**Protein of histidine phosphatase superfamily, clade-2 (RHTO_04431) in Rhodotorula toruloides**

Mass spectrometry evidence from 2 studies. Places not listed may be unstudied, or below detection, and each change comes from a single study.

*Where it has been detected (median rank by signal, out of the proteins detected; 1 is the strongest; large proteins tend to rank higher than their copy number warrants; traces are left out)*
• cultured cells: rank 1600 of 2600 (2 studies, 1300 to 1800)

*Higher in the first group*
• 120 h stationary phase vs 48 h exponential phase [Rhodotorula toruloides cells grown on xylose in batch bioreactors]: 2.5-fold (n=3)
• 168 h late stationary phase vs 48 h exponential phase [Rhodotorula toruloides cells grown on xylose in batch bioreactors]: 2.4-fold (n=3)